Title: tnr3 (Thiamine pyrophosphokinase), Schizosaccharomyces pombe

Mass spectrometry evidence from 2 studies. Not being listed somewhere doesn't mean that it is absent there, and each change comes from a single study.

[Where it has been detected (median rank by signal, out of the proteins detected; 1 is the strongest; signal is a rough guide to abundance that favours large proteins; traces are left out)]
- cultured cells | #1100 of 2400 (1 study)

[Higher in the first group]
- Schizosaccharomyces pombe whole-cell lysates; phosphate-free medium for 12 h vs before starvation: 1.3×

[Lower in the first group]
- fission yeast p41-nmt1:slp1 cells grown in EMM; thiamine (3 h, slp1 repression) vs no thiamine (3 h): 1.6× (n=4)
- fission yeast p41-nmt1:slp1 cells grown in EMM; thiamine (4 h, slp1 repression) vs 0 h: 1.7× (n=4)
- fission yeast p41-nmt1:slp1 cells grown in EMM; thiamine (5 h, slp1 repression) vs 0 h: 2.1× (n=4)
- fission yeast p41-nmt1:slp1 cells grown in EMM; thiamine (6 h, slp1 repression) vs 0 h: 1.9× (n=4)